## Syap1 Synapse-associated protein 1, Rattus norvegicus [F7F350]

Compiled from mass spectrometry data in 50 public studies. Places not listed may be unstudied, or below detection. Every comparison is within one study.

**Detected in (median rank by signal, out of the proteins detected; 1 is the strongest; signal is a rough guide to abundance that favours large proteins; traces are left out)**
* neurointermediate lobe of pituitary: no. 920 of 7400 (2 studies, 850 to 990)
* submandibular gland: no. 1100 of 4700 (1 study)
* NR8383 cells: no. 1300 of 6000 (1 study)
* atrial cardiomyocytes: no. 1400 of 4400 (1 study)
* spermatids: no. 1400 of 4200 (1 study)
* kidney: no. 1900 of 7300 (3 studies, 1000 to 2800)
* astrocytes: no. 1400 of 3700 (1 study)
* spermatocytes: no. 1600 of 4300 (1 study)
* Sertoli cells: no. 1600 of 4400 (1 study)
* brain: no. 1900 of 6100 (2 studies, 1500 to 2300)
* cardiac fibroblasts: no. 1300 of 2800 (1 study)
* cerebellum molecular layer: no. 1900 of 5100 (1 study)
* bone marrow mesenchymal stromal cells: no. 2300 of 7300 (1 study)
* visual cortex: no. 1200 of 1900 (1 study)
* PC12 cells: no. 1800 of 3700 (2 studies)
* cerebellar white matter: no. 2200 of 4900 (1 study)
* cardiomyocytes: no. 2000 of 4000 (3 studies, 1800 to 2200)
* primary hepatocytes: no. 1500 of 2200 (1 study)
* frontal cortex: no. 2400 of 5800 (2 studies, 2300 to 2500)
* primitive heart tube: no. 2800 of 7100 (1 study)
* INS-1E cells: no. 2600 of 6300 (2 studies, 1600 to 3600)
* hippocampus: no. 2400 of 4800 (5 studies, 2000 to 2800)
* kidney tubules: no. 2700 of 5900 (1 study)
* liver: no. 2200 of 3900 (6 studies, 1200 to 2500)
* testis: no. 2400 of 4400 (2 studies, 2200 to 2700)
* prostate: no. 2300 of 3900 (1 study)
* nucleus accumbens: no. 2900 of 5900 (2 studies, 2400 to 3400)
* right atrium: no. 2900 of 5700 (1 study)
* heart primordium: no. 3200 of 7200 (1 study)
* thymus: no. 2400 of 3800 (1 study)
* left ventricle: no. 2900 of 5400 (1 study)
* INS-1 cells: no. 2800 of 5000 (1 study)
* cultured neuronal cells: no. 3100 of 6300 (1 study)
* right ventricle: no. 3000 of 5300 (1 study)
* left atrium: no. 3000 of 5600 (1 study)
* heart: no. 3500 of 6500 (2 studies, 3400 to 3600)
* trigeminal ganglion: no. 3000 of 4800 (1 study)
* medial amygdala: no. 3000 of 4500 (1 study)
* lung: no. 4000 of 7600 (2 studies, 3400 to 4600)
* glomerulus: no. 3600 of 6200 (1 study)

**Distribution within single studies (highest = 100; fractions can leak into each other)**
* fractions of INS-1E cells: cytoplasm 100, whole 67, membranes 21, nucleus 15

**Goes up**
* angiotumoroids of primary rat breast tumor cells co-cultured with adipose-derived microvascular fragments in low-attachment culture vs spheroids of rat adipose-derived microvascular fragments grown in low-attachment culture | angiotumoroid (tumor cells plus microvascular fragments) vs microvascular fragment spheroid | 1.8-fold (n=4)

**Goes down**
* membrane-enriched fraction of rat L6 myoblast cell line differentiated into myotubes | 7-day myotubes vs undifferentiated myoblasts | 1.5-fold (n=3)
* rat RCS chondrosarcoma cells | Torin1 vs untreated, wild type | 1.5-fold (n=4)

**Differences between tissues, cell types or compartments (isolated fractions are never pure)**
* Rattus norvegicus | cardiac fibroblasts vs cardiomyocytes | 1.9-fold higher (n=3)
* Rattus norvegicus INS-1E cells | membrane fraction vs total lysate | 3.3-fold lower (n=3)
* Rattus norvegicus INS-1E cells | nucleus vs total lysate | 3-fold lower (n=3)
* Rattus norvegicus | lung vs kidney | 1.6-fold lower (n=4)